**SLC25A6 ADP/ATP translocase, Equus caballus**

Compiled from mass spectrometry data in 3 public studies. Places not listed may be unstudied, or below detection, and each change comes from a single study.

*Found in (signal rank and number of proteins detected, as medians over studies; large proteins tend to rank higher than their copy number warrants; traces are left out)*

left ventricle — rank 640 of 2700 (1 study)
right atrium — rank 780 of 3000 (1 study)
left atrium — rank 950 of 2800 (2 studies, 640 to 1300)
common digital extensor tendon — rank 2200 of 3800 (1 study)